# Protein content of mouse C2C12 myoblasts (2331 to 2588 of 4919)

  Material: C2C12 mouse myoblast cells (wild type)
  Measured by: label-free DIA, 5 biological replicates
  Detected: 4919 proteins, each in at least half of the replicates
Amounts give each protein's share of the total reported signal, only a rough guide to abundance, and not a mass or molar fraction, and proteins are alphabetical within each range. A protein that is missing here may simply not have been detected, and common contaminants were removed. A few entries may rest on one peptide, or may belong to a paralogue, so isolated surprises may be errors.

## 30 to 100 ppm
  Abcf3
  Acot2
  Acss2
  Add3
  Akr7a2
  Alg5
  Amdhd2
  Anapc2
  Armc10
  Armcx3
  Arsb
  Ass1
  Atp13a1
  Bloc1s3
  Bud31
  Camk1
  Cbll1
  Ccdc88a
  Ccdc93
  Ccdc97
  Cd2ap
  Cdh15
  Cert1
  Cmtr1
  Cog3
  Commd8
  Cotl1
  Cpped1
  Cpsf3
  Crlf3
  Ddx56
  Derl1
  Dhodh
  Dlgap4
  Dnm3
  Dynlt1
  Eml2
  Epb41l1
  Eps15l1
  Ermp1
  Exoc3
  Exosc4
  Fhip2a
  Filip1l
  Fndc3b
  Gatad2b
  Gipc1
  Gja1
  Glrx
  Gna13
  Gpx8
  Gys1
  Hexim1
  Hmgcl
  Hsbp1
  Hspbp1
  Ift25
  Igf2r
  Ilvbl
  Irf2bp2
  Irf2bpl
  Irgm1
  Irs1
  Itgb3
  Itprid2
  Kif11
  Krt19
  Malsu1
  Mcrip1
  Mgat2
  Mrpl2
  Mrpl24
  Mrpl44
  Msrb3
  Naglu
  Naxd
  Ncdn
  Ndufb2
  Ndufb7
  Nf1
  Nosip
  Npepl1
  Nup54
  Nvl
  Nxf1
  Pacsin3
  Parp1
  Pcca
  Pde6d
  Pip4p2
  Pole3
  Polr2f
  Pomp
  Pon2
  Pop1
  Ppa2
  Ppic
  Ppp4r3a
  Prp4k
  Prpf31
  Prpsap2
  Ptgfrn
  Ptk2
  Ptpn1
  Ptrh2
  Pum1
  Q8C5K5 – Uncharacterized protein CXorf38 homolog
  Rab31
  Rala
  Rbbp9
  Rbm10
  Rbpj
  Rdh11
  Rnf213
  Rrs1
  Slc35b2
  Sly
  Smarce1
  Smpd2
  Snx17
  Spag7
  Srp14
  Srxn1
  Stam
  Stk10
  Stk25
  Stx18
  Stx4
  Stxbp2
  Sumf2
  Sumo2
  Tbc1d22a
  Tbk1
  Tbl3
  Thada
  Thumpd3
  Tmem126a
  Tmx1
  Tns3
  Trappc5
  Tshz1
  Ube2g2
  Ube2h
  Ube4b
  Utp4
  Wdr6
  Wdr75
  Xpnpep3
  Zcchc24
  Znf622

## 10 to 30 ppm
  Abcd3
  Adss1
  Afap1
  Aldh6a1
  Anapc7
  Arl8a
  Ascc2
  Atg3
  C3
  Ccdc25
  Ccz1
  Cdk5
  Cdkn2aip
  Chkb
  Chmp1b2
  Cks2
  Commd7
  Comtd1
  Cox7a2l
  Cwc27
  Cwf19l1
  Dars2
  Dffa
  Dnajc11
  Dok1
  Dr1
  Efl1
  Emc7
  Emg1
  Eppk1
  Erc1
  Exosc5
  Fdx1
  Fmnl3
  Foxk1
  Gak
  Galc
  Galnt2
  Gatd1
  Gga2
  Ggps1
  Gmpr2
  Golga5
  Gspt2
  Gtf2f2
  Gtpbp4
  Hdac1
  Hdhd2
  Hgsnat
  Impact
  Isoc1
  Itga6
  Kct2
  Kifbp
  Klc2
  Lamtor5
  Larp4b
  Lsm12
  Luzp1
  Mbnl3
  Mcc
  Mecr
  Mesd
  Micos10
  Mix23
  Mpi
  Mrpl33
  Msto1
  Ncbp2
  Ndufa12
  Ndufa7
  Ndufb6
  Necap1
  Nle1
  Nqo2
  Nudt9
  Odr4
  Ogfr
  Palm
  Pbrm1
  Pdcd4
  Pdcl
  Pdk1
  Pkn1
  Plin2
  Pold1
  Polr2m
  Ppp1r2
  Rae1
  Raet1e
  Rbm17
  Rnasek
  Rpp30
  Seh1l
  Septin10
  Stxbp3
  Surf1
  Tacc1
  Tbc1d8b
  Tjap1
  Tradd
  Traf7
  Trappc11
  Tspan8
  Tubb4a
  Ube2v1
  Vps11
  Vps52